== tRNA (adenine(58)-N(1))-methyltransferase catalytic subunit TRMT61A (TRMT61A), Gallus gallus ==

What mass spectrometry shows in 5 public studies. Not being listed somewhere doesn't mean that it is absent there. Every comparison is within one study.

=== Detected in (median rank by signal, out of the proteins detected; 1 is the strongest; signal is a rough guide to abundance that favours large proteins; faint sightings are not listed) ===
- midbrain [no. 2000 of 5800 (1 study)]
- chondrogenic micromass culture [no. 3500 of 5900 (1 study)]
- DT40 cells [no. 3500 of 5100 (2 studies, 2800 to 4100)]
- brain [no. 4000 of 6300 (1 study)]